## Ceramidase (ASAH1) in Gallus gallus

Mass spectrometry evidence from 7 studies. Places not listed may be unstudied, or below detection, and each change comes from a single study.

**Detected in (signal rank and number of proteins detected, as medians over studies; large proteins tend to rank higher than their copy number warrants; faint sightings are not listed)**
* bursa of Fabricius (Gallus gallus with Reticuloendotheliosis virus)  rank 1200 of 5600 (1 study)
* liver  rank 1400 of 5300 (1 study)
* midbrain  rank 2000 of 5800 (1 study)
* chondrogenic micromass culture  rank 2200 of 5900 (1 study)
* brain  rank 2900 of 6300 (1 study)
* DT40 cells  rank 3100 of 6100 (1 study)

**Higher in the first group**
* chondrogenic micromass cultures from chicken embryonic limb bud chondroprogenitor cells | day 15 vs day 1 of chondrogenic culture | 6.2× (n=3)
* chondrogenic micromass cultures from chicken embryonic limb bud chondroprogenitor cells | day 6 vs day 1 of chondrogenic culture | 4.2× (n=3)

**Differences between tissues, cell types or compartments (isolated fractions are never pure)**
* Gallus gallus embryo cells | migrasomes (collagen) vs cell body | 1.7× higher (n=3)
* Gallus gallus embryo cells | migrasomes (trypsin) vs cell body | 1.7× higher (n=2)